**Bos taurus Q9TRB9 (Enterotoxin-binding glycoprotein PP20K)**

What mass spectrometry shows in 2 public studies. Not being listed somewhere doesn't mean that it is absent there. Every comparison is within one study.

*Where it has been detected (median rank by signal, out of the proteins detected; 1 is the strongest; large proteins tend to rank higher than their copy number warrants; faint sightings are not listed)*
* milk (Bos mutus with Bos taurus)	rank 38 of 410 (1 study)
* milk	rank 36 of 290 (2 studies, 6 to 65)

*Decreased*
* 5 days of high-intensity feed restriction vs before restriction — skimmed milk of mid-lactation Holstein cows — 2× (n=8)